== Bckdk, Branched-chain alpha-ketoacid dehydrogenase kinase, Mus musculus ==

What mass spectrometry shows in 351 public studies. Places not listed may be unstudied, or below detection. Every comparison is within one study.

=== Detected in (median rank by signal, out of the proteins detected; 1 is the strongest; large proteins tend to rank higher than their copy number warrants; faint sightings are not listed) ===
• hepatoma cells — #1100 of 8600 (1 study)
• right ventricle — #860 of 4900 (3 studies, 850 to 1300)
• lacrimal gland — #500 of 1500 (1 study)
• skeletal muscle fibers — #590 of 1800 (1 study)
• soleus muscle — #980 of 4800 (5 studies, 850 to 2300)
• left atrium — #1100 of 5300 (2 studies, 800 to 1400)
• right atrium — #1200 of 5500 (2 studies, 800 to 1500)
• MIN6 cells — #1300 of 5600 (2 studies, 610 to 2000)
• primary neurons — #1700 of 9200 (1 study)
• left ventricle — #1200 of 4800 (5 studies, 850 to 1600)
• pancreas — #1600 of 7400 (2 studies, 1500 to 1700)
• heart left ventricle — #1300 of 4600 (4 studies, 790 to 2400)
• subcutaneous adipose tissue — #1800 of 8700 (1 study)
• sperm — #1300 of 3800 (2 studies, 680 to 1800)
• adipose tissue — #1700 of 6500 (1 study)
• heart — #1400 of 4100 (27 studies, middle half 1100 to 1800)
• colon (Mus musculus with Citrobacter rodentium) — #1500 of 4700 (1 study)
• brown adipose tissue — #1600 of 4600 (9 studies, middle half 1100 to 1800)
• kidney tubules — #1800 of 6100 (2 studies, 1600 to 2100)
• quadriceps muscle — #1600 of 4200 (2 studies, 1300 to 1800)
• visceral adipose tissue — #2300 of 8700 (1 study)
• triceps brachii muscle — #1100 of 2000 (1 study)
• brain endothelial cells — #2200 of 7200 (1 study)
• J774A.1 cells — #2000 of 5900 (1 study)
• reprogrammed hepatocytes — #1600 of 3800 (1 study)
• C2C12 cells — #2300 of 7200 (1 study)
• cardiomyocytes — #1200 of 1800 (3 studies, 830 to 1400)
• skeletal muscle — #1700 of 3600 (11 studies, middle half 1400 to 2000)
• Y1 cells — #1600 of 3400 (1 study)
• bEnd.3 cells — #2100 of 5600 (1 study)
• gastric epithelial cells — #1900 of 4400 (1 study)
• diaphragm — #2200 of 6100 (1 study)
• stomach — #2500 of 7700 (3 studies, 2200 to 5800)
• gastrocnemius muscle — #1800 of 3800 (4 studies, 1600 to 2100)
• muscle — #1700 of 3500 (1 study)
• lung adenocarcinoma cells — #2200 of 5500 (1 study)
• intestinal organoids — #2100 of 5300 (2 studies, 1500 to 2700)
• CGR8 cells — #2300 of 6000 (1 study)
• tibialis anterior muscle — #1600 of 2800 (1 study)
• kidney — #2200 of 5200 (24 studies, middle half 1800 to 2700)
• heart infarct border zone — #1700 of 2900 (1 study)
• IMG microglial cells — #2700 of 7700 (2 studies)
• glomerulus — #2400 of 6100 (3 studies, 1900 to 2900)
• pancreatic islets — #2800 of 7200 (4 studies, 2200 to 3200)
• thoracic aorta — #3000 of 7900 (1 study)
• small intestine epithelium — #2300 of 4900 (1 study)
• rectus femoris muscle — #1700 of 2700 (1 study)
• hepatocytes — #2900 of 7100 (2 studies, 2800 to 2900)
• Purkinje cells — #1800 of 2600 (1 study)
• colon epithelium (Mus musculus with Citrobacter rodentium) — #2800 of 6300 (1 study)
• microglia — #2800 of 6300 (7 studies, 1600 to 5100)
• GT1-7 cells — #2300 of 4200 (1 study)
• gonadal adipose tissue — #2800 of 6400 (1 study)
• liver-recruited macrophages — #2400 of 4600 (1 study)
• colon epithelial cells — #3000 of 6800 (3 studies, 2600 to 3500)
• cancer-associated fibroblasts — #2700 of 5500 (1 study)
• Hoxb8-derived neutrophils — #2300 of 3900 (1 study)
• hypothalamus — #2900 of 6200 (2 studies, 2300 to 3500)
• RAW264.7 cells — #2800 of 5700 (2 studies, 2500 to 3200)
• immortalized bone marrow-derived macrophages — #2800 of 5700 (2 studies, 2600 to 3100)
• thalamus — #3500 of 8800 (1 study)
• AML12 cells — #2400 of 4100 (3 studies, 2200 to 3400)
• fetal liver HSPCs — #2200 of 3300 (1 study)
• CD4+ T cells — #3100 of 6600 (4 studies, 2900 to 3500)
• gonadal white adipocytes — #3400 of 7600 (1 study)
• fibroblasts — #3100 of 6400 (2 studies, 2400 to 3800)
• intestinal epithelial cells — #3300 of 7300 (1 study)
• astrocytes — #3200 of 6800 (2 studies, 2300 to 4200)
• midbrain — #2800 of 5100 (1 study)
• BMA3.1A7 cells — #2900 of 5500 (1 study)
• B cells — #3100 of 6000 (3 studies, 2000 to 3500)
• osteoclasts — #2400 of 3500 (1 study)
• submandibular gland — #2500 of 3900 (1 study)
• embryonic stem cells — #3100 of 5900 (14 studies, middle half 2800 to 3600)
• pancreatic epithelial cells — #3000 of 5400 (1 study)
• kidney medullary cells — #2600 of 4200 (1 study)
• Hoxb8 progenitor cells — #2800 of 4800 (1 study)
• hematopoietic progenitor cells — #3300 of 6600 (1 study)
• blood progenitor cells — #3700 of 8300 (1 study)
• bone marrow-derived macrophages — #3200 of 6200 (7 studies, 2300 to 4400)
• Hepa 1-6 cells — #3200 of 6100 (2 studies, 2900 to 3600)
• neuroblastoma tumor — #3800 of 8200 (2 studies, 3300 to 4200)
• subcutaneous white adipose tissue — #3300 of 6100 (3 studies, 2800 to 3400)
• NIH-3T3 cells — #3200 of 5700 (5 studies, 2600 to 4700)
• spinal cord macrophages — #3800 of 8400 (1 study)
• large intestine — #3600 of 7300 (1 study)
• sublingual gland — #2700 of 3900 (1 study)
• bone marrow — #3400 of 6200 (3 studies, 530 to 4900)
• peritoneal macrophages — #3600 of 6800 (1 study)
• hippocampus — #3300 of 5800 (15 studies, middle half 2900 to 4200)
• dentate gyrus — #3000 of 4700 (1 study)
• small intestine — #3600 of 6900 (1 study)
• lung — #3800 of 7400 (8 studies, middle half 3600 to 4300)
• cardiac outflow tract — #3500 of 6200 (1 study)
• LM3 cells — #3400 of 5800 (1 study)
• B16-F10 cells — #3800 of 7400 (1 study)
• immortalized macrophages — #3100 of 4900 (1 study)
• glomeruli — #4400 of 9700 (1 study)
• epididymal white adipose tissue — #3500 of 6200 (3 studies, 3100 to 4000)
• lung tumor — #3300 of 5500 (1 study)
• striatum — #3500 of 6100 (6 studies, 3100 to 4300)
• cytotoxic T cells — #3700 of 6700 (4 studies, 3400 to 3900)
• brain — #3700 of 6700 (16 studies, middle half 3400 to 4100)
• CD8+ T cells — #3800 of 6900 (6 studies, 3200 to 4500)
• AML cells — #3400 of 5600 (1 study)
• liver — #3700 of 6400 (23 studies, middle half 3200 to 4100)
• MEF cells — #3300 of 5100 (1 study)
• marginal zone B cells — #3200 of 4900 (1 study)
• splenic marginal zone B cells — #3200 of 4900 (1 study)
• kidney glomerulus — #4300 of 8800 (1 study)
• primary myoblasts — #3600 of 6000 (1 study)
• mIMCD3 cells — #3400 of 5400 (1 study)
• colon — #4200 of 8200 (4 studies, 2500 to 4300)
• retinal progenitor cells — #3200 of 4700 (1 study)
• iKras PDAC cells — #3400 of 5100 (1 study)
• podocytes — #3500 of 5500 (2 studies, 2400 to 4600)
• Ba/F3 cells — #3300 of 4900 (1 study)
• MutuDC cells — #3800 of 6400 (1 study)
• neural stem cells — #3800 of 6500 (2 studies, 2400 to 5300)
• BV-2 cells — #4100 of 7100 (2 studies, 3900 to 4200)
• embryonic fibroblasts — #4000 of 6800 (11 studies, middle half 3600 to 4200)
• cerebral cortex — #3900 of 6600 (5 studies, 3200 to 4800)
• spermatogonia — #4100 of 7300 (1 study)
• Th2 cells — #4100 of 7100 (1 study)
• lung fibroblasts — #4200 of 7100 (1 study)
• cortical neurons — #4000 of 6500 (4 studies, 2800 to 4600)
• ovary — #4100 of 6900 (2 studies, 4000 to 4300)
• splenic red pulp macrophages — #4000 of 6400 (1 study)
• prefrontal cortex — #4000 of 6400 (1 study)
• T cells — #4200 of 6800 (2 studies, 3400 to 4900)
• posterior presomitic mesoderm — #4500 of 7800 (1 study)
• spinal cord neural stem cells — #3700 of 5400 (1 study)
• thymus — #4600 of 7900 (2 studies, 4200 to 4900)
• spleen — #4700 of 8300 (5 studies, 2300 to 6000)
• intestine — #4600 of 8000 (1 study)
• cerebellum — #4200 of 6700 (4 studies, 2500 to 4400)
• muscle stem cells — #4000 of 5900 (2 studies, 3300 to 4800)
• dorsal root ganglion — #5000 of 8800 (2 studies, 4500 to 5400)
• cultured microglia — #4500 of 7000 (1 study)
• bone marrow inflammatory monocytes — #4500 of 6700 (1 study)
• forebrain — #4900 of 7600 (1 study)
• sciatic nerve — #4800 of 7000 (3 studies, 3900 to 4900)
• somites — #5000 of 7500 (1 study)
• lymph node T cells — #4900 of 7000 (1 study)
• testis — #5500 of 8900 (2 studies, 4400 to 6600)
• hippocampal neurons — #5200 of 8000 (1 study)
• anterior presomitic mesoderm — #5100 of 7500 (1 study)

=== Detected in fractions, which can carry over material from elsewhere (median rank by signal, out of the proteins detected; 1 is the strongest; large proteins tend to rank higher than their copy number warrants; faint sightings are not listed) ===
• heart left ventricle, soluble fraction — #360 of 3800 (1 study)
• heart, mitochondria — #360 of 2400 (2 studies, 350 to 370)
• skeletal muscle, mitochondria — #280 of 1000 (1 study)
• kidney, nuclear extract — #940 of 7200 (1 study)
• heart, membranes — #740 of 3800 (2 studies, 280 to 1200)
• brown adipose tissue, mitochondria — #960 of 4300 (1 study)
• brown adipocytes, mitochondria — #870 of 3200 (1 study)
• small intestinal epithelial cells, membranes — #1400 of 6400 (1 study)
• embryonic stem cells, nucleus — #1200 of 4200 (1 study)
• bone marrow, membranes — #2200 of 8900 (1 study)
• C2C12 cells, cytoplasm — #2000 of 6900 (1 study)

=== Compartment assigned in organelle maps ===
• mitochondrion — cortical neurons, kidney, tibialis anterior muscle, liver, E14TG2a cells

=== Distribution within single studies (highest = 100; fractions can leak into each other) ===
• kidney 100, brain 39, liver 25
• kidney 100
• kidney 100, brain 41, liver 40
• kidney 100, heart 80, stomach 71, skeletal muscle 70, down to small intestine 31
• dorsal spinal cord 100, sciatic nerve 79, dorsal root ganglion 67, paw skin 42
• fractions of neural stem cells: nucleus 100, whole 43, cytosol 30
• fractions of 4T1 cells: motile vesicles 100, blebbisomes 71, 2800 g pellet 60, small extracellular vesicles 52, down to large extracellular vesicles 17

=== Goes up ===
• 8-cell embryo vs 4-cell embryo — mouse oocytes and preimplantation embryos — quantified only in 8-cell (n=3)
• anti-CD40 (40 h) vs naive — B cells purified from lymph nodes of adult C57BL/6 mice — 1.7x (n=3)
• anti-CD40 + IL-4 (40 h) vs naive — B cells purified from lymph nodes of adult C57BL/6 mice — 1.7x (n=3)
• anti-IgM (40 h) vs naive — B cells purified from lymph nodes of adult C57BL/6 mice — 1.7x (n=3)
• anti-IgM + anti-CD40 (40 h) vs naive — B cells purified from lymph nodes of adult C57BL/6 mice — 1.6x (n=3)
• mTOR inhibitor (5 days) vs normal E4.5 — single pre-implantation mouse embryos — 2.2x (n=4)
• Compound 27 Elovl1 inhibitor (7 days) vs vehicle — membrane fraction of bone marrow cells from INR leukemic mice co-cultured with bone marrow endothelial cells — 2.2x (n=3)
• serum/LIF steady state vs 2iL ground state — mouse E14Tg2a embryonic stem cells — 1.5x (n=3)
• 2iL to serum/LIF for 3 days vs 2iL — mouse E14Tg2a embryonic stem cells — 1.7x (n=3)
• 2iL to serum/LIF for 7 days vs 2iL — mouse E14Tg2a embryonic stem cells — 1.8x (n=3)
• differentiated enterocyte-like state (Wnt inhibition with IWP-2) vs crypt-like state (Wnt stimulation with CHIR99021) — mini-gut organoids grown from mouse Lgr5+ intestinal stem cells in Matrigel — 1.8x (n=3)
• differentiated (Wnt inhibition, IWP-2) vs crypt-like (Wnt stimulation, CHIR99021) — mini-gut organoids grown in Matrigel from mouse Lgr5+ intestinal stem cells — 1.8x (n=3)
• 4 weeks vs 1 week of age — kidney of C57BL/6J mice — 2x (n=10)
• hepatocyte-specific HyD-LIR-Venus expression (Alb-Cre) vs HyD-LIR flox/flox control without Cre — livers of 5-week-old HyD-LIR flox/flox mice — 1.5x
• IMT vs vehicle, both on a high-fat diet — liver tissue of adult male C57BL/6N mice on a high-fat diet — 1.8x (n=3)
• 10% vs 1% fetal calf serum (48 h) — mouse NIH 3T3 fibroblasts — 2.9x (n=3)
• 14-week-old vs 4-week-old females — paw skin (dermis and epidermis) of C57BL/6J mice — 1.6x (n=4)
• 24 h 2D culture of primary hepatocytes vs whole liver — primary hepatocytes isolated from liver of adult male C57BL/6NTac mice and 2D-cultured vs liver of adult male C57BL/6NTac mice — quantified only in Cultured 24 h (n=8)
• Mfn2 knockout vs control, at 8 weeks — YFP-high sorted Purkinje neurons of mice — 6.8x (n=3)
• cold (5 °C) vs thermoneutral (30 °C), 3 weeks — subcutaneous white adipose tissue of male C57BL/6J mice — 2.2x (n=5)

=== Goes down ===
• LPS + IL-4 stimulation vs naive — primary B cells from mouse lymph nodes, activated in culture — 2.7x (n=3)
• rapamycin vs control — blood plasma of UM-HET3 mice — 1.7x (n=26)
• 4 weeks high-fat diet then 4 weeks chow vs 8 weeks regular chow — epididymal visceral white adipose tissue of mice — 4.7x (n=5)
• Ssbp1 knockout vs control — ultrapure mitochondria isolated from hearts of 17-week-old mice — 1.6x (n=5)
• heterozygous Chchd10 mutant knock-in vs wild type — heart tissue of mice — 2.2x (n=4)
• Tfam knockout vs control — Percoll-purified mitochondria from hearts of mice — 2.2x (n=2)
• Mterf4 knockout vs control — Percoll-purified mitochondria from hearts of mice — 2.8x (n=4)
• 450 mOsm/l medium vs 350 mOsm/l control, both at 37 °C — quiescent primary lung fibroblasts from mice, grown to confluence in culture — 1.4x (n=2)
• osmotic stress (sucrose 450 mosm/L, 24 h) vs control medium, both mock transfected — mouse embryonic fibroblast (MEF) cells — 1.6x (n=5)
• osmotic stress (sucrose 450 mosm/L, 24 h) vs control medium, both Bpgm knockdown — mouse embryonic fibroblast (MEF) cells — 1.9x (n=5)
• Pkp2 conditional knockout vs control — right ventricle of mice — 1.6x (n=5)

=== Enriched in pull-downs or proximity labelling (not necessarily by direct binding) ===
• DBT antibody IP vs IgG IP, wild-type mice — anti-DBT immunoprecipitates from heart lysates of mice — 4.9x (n=3)
• DBT antibody IP vs IgG IP, mitolnc-deficient mice — anti-DBT immunoprecipitates from heart lysates of mice — 6.1x (n=3)

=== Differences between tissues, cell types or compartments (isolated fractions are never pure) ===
• MoVes vs small EVs — extracellular vesicles from mouse 4T1 breast cancer cells — 2x higher (n=3)
• MoVes vs large EVs — extracellular vesicles from mouse 4T1 breast cancer cells — 5x higher (n=3)
• distal vs proximal colon epithelium — Mus musculus — 1.6x higher (n=4)
• dorsal spinal cord vs dorsal root ganglia — Mus musculus — 1.5x higher (n=6)
• heart vs skeletal muscle mitochondria, fed — Mus musculus mitochondria — 3.8x lower (n=5)
• kidney vs brain — Mus musculus — 2.5x higher (n=2)
• kidney vs brain — Mus musculus — 2.4x higher (n=2)
• kidney vs liver, ZT4 — Mus musculus nuclear extract — 5.3x higher (n=3)
• kidney vs liver, ZT7 — Mus musculus nuclear extract — 4.4x higher (n=3)
• kidney vs liver, ZT10 — Mus musculus nuclear extract — 3.1x higher (n=3)
• lung vs kidney — Mus musculus — quantified only in kidney (n=3)
• nucleus vs whole cell input — mouse neural stem cells — 2.3x higher (n=4)
• nucleus vs cytosol — mouse neural stem cells — 3.2x higher (n=4)
• podocytes vs endothelial cells — Mus musculus — 2.5x higher (n=5)

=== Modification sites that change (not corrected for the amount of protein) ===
• S31 phosphorylation (O55028): JAK2 V617F vs wild-type JAK2, both untreated — mouse Ba/F3 pro-B cells expressing JAK2 — 4.2x higher (n=4)
• S31 phosphorylation (O55028): EPO vs untreated, wild-type JAK2 — mouse Ba/F3 pro-B cells expressing JAK2 — 10x higher (n=4)
• S31 phosphorylation (O55028): ruxolitinib and EPO vs EPO alone, wild-type JAK2 — mouse Ba/F3 pro-B cells expressing JAK2 — 4.6x lower (n=4)
• S33 phosphorylation (O55028): dexamethasone vs untreated, both insulin-stimulated — mouse 3T3-L1 adipocytes differentiated in culture — 2.4x higher (n=4)
• S33 phosphorylation (O55028): TNF vs untreated, both insulin-stimulated — mouse 3T3-L1 adipocytes differentiated in culture — 2.5x lower (n=4)
• T32 phosphorylation (O55028): enalapril and metoprolol vs saline, in sham-operated mice — left ventricle tissue of adult mice — 19x higher (n=6)